## SM 18:0;O2/16:1

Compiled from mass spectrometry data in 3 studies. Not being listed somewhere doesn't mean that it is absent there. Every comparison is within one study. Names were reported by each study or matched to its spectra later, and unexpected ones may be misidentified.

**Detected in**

- A375 cells (Homo sapiens) | 1 study
- U2OS cells (Homo sapiens) | 1 study
- blood plasma (Mus musculus) | 1 study

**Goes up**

- blood plasma of male C57BL/6 mice | high-fat diet for 10 weeks vs chow diet, both in adult mice | 1.5x (n=10)